Title: EXOC6 – Exocyst complex component, Sus scrofa

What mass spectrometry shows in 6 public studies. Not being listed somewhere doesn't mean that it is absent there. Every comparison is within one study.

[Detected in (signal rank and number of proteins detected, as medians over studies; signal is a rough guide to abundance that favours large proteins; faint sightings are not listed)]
- pituitary gland — no. 2500 of 6400 (1 study)
- pancreatic ductal organoids — no. 3100 of 8300 (1 study)
- pancreas — no. 3900 of 6500 (2 studies, 3700 to 4200)
- caudate nucleus — no. 3600 of 5100 (1 study)

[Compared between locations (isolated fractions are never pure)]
- jejunum vs proximal colon — gastrointestinal mucus of adult pig — 1.7x lower (n=3)